Fructose-bisphosphate aldolase (LOC542261) in Zea mays

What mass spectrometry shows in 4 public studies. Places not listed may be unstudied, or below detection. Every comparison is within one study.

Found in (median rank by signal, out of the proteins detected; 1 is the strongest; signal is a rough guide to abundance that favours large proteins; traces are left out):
• root (Zea mays with Herbaspirillum seropedicae)  rank 12 of 1000 (1 study)
• callus  rank 24 of 1400 (1 study)
• embryo  rank 33 of 1700 (1 study)
• root  rank 40 of 1000 (2 studies, 34 to 47)
• leaf  rank 250 of 1400 (2 studies, 21 to 470)

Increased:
• callus induced from mature embryo (one month) vs mature embryo, in callus induced in culture from mature zygotic embryos of maize Tuxpeño VS-535 vs mature zygotic embryos of maize Tuxpeño VS-535: 1.5-fold (n=3)